**LOC_Os12g16220, Isoflavone reductase, putative, expressed in Oryza sativa**

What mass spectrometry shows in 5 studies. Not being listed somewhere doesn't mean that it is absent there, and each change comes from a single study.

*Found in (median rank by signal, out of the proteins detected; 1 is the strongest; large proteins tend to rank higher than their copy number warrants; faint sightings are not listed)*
- leaf: rank 730 of 6800 (4 studies, 540 to 800)
- leaf (Oryza sativa with Magnaporthe oryzae): rank 840 of 2300 (1 study)
- shoot: rank 2200 of 4300 (1 study)
- shoot (Oryza sativa with Rhizoctonia solani): rank 2200 of 4300 (1 study)
- seed: rank 4200 of 6000 (1 study)

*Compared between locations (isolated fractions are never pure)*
- seed vs leaf, in Oryza sativa: 12-fold lower (n=3)